## Proteome of vehicle-treated human SU-DHL-6 diffuse large B cell lymphoma cells [1-210 of 7985]

SU-DHL-6 is a human cell line from a germinal-center B-cell-like diffuse large B cell lymphoma. In this study these lymphomas are examined for their reliance on two chromatin-modifying enzymes, DOT1L and EZH2. These cells received only the DMSO vehicle, and whole-cell lysates were digested and analysed by label-free data-independent mass spectrometry.

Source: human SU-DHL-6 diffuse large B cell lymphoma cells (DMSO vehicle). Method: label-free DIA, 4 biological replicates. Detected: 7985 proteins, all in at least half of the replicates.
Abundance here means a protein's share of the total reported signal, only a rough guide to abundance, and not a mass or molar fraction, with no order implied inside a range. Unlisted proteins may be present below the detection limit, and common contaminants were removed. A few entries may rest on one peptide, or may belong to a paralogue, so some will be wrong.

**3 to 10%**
- H2BC5

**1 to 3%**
- ACTB
- GAPDH
- H1-5
- H2AX
- H4C1

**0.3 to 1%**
- ALDOA
- CFL1
- EEF1A1
- ENO1
- H1-3
- H2AC11/H2AC20/H2AC18/…
- HNRNPA1
- HNRNPA2B1
- HNRNPC
- HNRNPK
- HSP90AA1
- HSP90AB1
- HSPA8
- HSPD1
- LDHB
- NPM1
- PFN1
- PGK1
- PKM
- PPIA
- PRDX1
- PRDX2
- PTMA
- RPS4X
- SLC25A5
- SOD1
- TPI1
- TUBA1C
- TUBA4A
- TUBB
- UBA52
- VIM
- YWHAE
- YWHAG

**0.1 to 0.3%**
- AHCY
- ALDOC
- ARHGDIB
- BLVRB
- CALR
- CANX
- CCT2
- CCT4
- CCT6A
- CCT8
- CDC42
- CORO1A
- CXCR4
- DUT
- ECI1
- EEF1G
- EEF2
- EFTUD2
- EIF4A1
- EIF4A3
- EIF5A
- EZR
- GDI2
- H2AC21
- H2AC6
- H2AZ1/H2AZ2
- H3-3A
- HDGFL2
- HLA-E
- HMGB1
- HMGB2
- HNRNPA3
- HNRNPAB
- HNRNPD
- HNRNPH1
- HNRNPL
- HNRNPM
- HNRNPU
- HSP90B1
- HSPA5
- HSPA9
- HSPB1
- HSPE1
- LCP1
- LDHA
- LMNB1
- MDH2
- NAP1L4
- NCL
- NME1
- NONO
- PA2G4
- PAICS
- PCBP2
- PCNA
- PDIA3
- PDLIM1
- PEBP1
- PGAM1
- PPIB
- PTBP1
- QPRT
- RAN
- RANBP1
- RBBP7
- RPL10
- RPL10A
- RPL12
- RPL13
- RPL14
- RPL15
- RPL17
- RPL18
- RPL19
- RPL21
- RPL22L1
- RPL23
- RPL27A
- RPL28
- RPL29
- RPL3
- RPL30
- RPL31
- RPL34
- RPL4
- RPL5
- RPL6
- RPL7
- RPL7A
- RPL8
- RPLP0
- RPLP2
- RPS11
- RPS13
- RPS15A
- RPS16
- RPS17
- RPS18
- RPS19
- RPS2
- RPS20
- RPS23
- RPS25
- RPS26
- RPS3
- RPS3A
- RPS6
- RPS7
- RPS9
- RPSA
- SERBP1
- SET
- SFPQ
- SHMT2
- SNRPGP15/SNRPG
- SP100
- SRSF2
- STMN1
- TCP1
- TKT
- TLN1
- TPM4
- TPR
- TRA2B
- TUBB4A
- TUFM
- TXN
- VDAC1
- XRCC5
- YWHAB
- YWHAZ

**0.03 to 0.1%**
- ANP32B
- ARF1
- CCT7
- CLTC
- COX4I1
- DDX5
- FEN1
- GBE1
- HINT1
- IDH2
- KPNB1
- MCM7
- MSN
- MYH9
- NASP
- NME2
- PARP1
- PGD
- PSMA1
- RAB10
- RACK1
- RBMX
- RPL11
- RPL13A
- RPL18A
- RPL27
- RPL35
- RPL35A
- RPLP1
- RPS10
- RPS14
- RPS5
- SLC25A3
- SRSF3
- STIP1
- SUMO2
- TALDO1
- TPT1
- XRCC6

Core histones and linker histones lead the list. Below them come actin, glycolytic enzymes such as GAPDH, ENO1 and PGK1, and HSP90 chaperones, which is typical of a rapidly dividing lymphoid cell.